**Felis catus PSMC1 (AAA+ ATPase domain-containing protein)**

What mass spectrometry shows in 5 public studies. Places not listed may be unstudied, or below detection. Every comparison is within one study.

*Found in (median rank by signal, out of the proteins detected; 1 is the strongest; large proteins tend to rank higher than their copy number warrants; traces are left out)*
- renal cortex | rank 390 of 2600 (1 study)
- renal medulla | rank 440 of 2400 (1 study)
- oocytes | rank 720 of 3200 (1 study)
- brain | rank 500 of 1300 (1 study)
- blood serum | rank 870 of 1600 (1 study)
- skeletal muscle | rank 1100 of 2100 (1 study)
- connective tissue | rank 1100 of 1800 (1 study)